## Zkscan8 (Protein Zkscan8), Mus musculus [Q8BSL0]

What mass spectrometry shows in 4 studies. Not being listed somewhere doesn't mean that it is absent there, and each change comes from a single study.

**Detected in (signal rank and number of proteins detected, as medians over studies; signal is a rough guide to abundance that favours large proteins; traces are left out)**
  bone marrow inflammatory monocytes — rank 1500 of 6700 (1 study)
  MH22a cells — rank 3700 of 6300 (1 study)

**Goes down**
  activated vs naive — primary B cells from mouse lymph nodes — quantified only in Naive (n=3)
  tirapazamine-resistant subline (kept in 5 µM tirapazamine) vs parental line — mouse MH22a hepatoma cells — 1.4-fold (n=3)

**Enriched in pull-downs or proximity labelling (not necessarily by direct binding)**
  TELS1-V5-GFP induced pull-down vs uninduced control pull-down — GFP-trap pull-downs from mouse embryonic stem cells carrying inducible TELS1-V5-GFP — quantified only in TELS1 induced (n=2)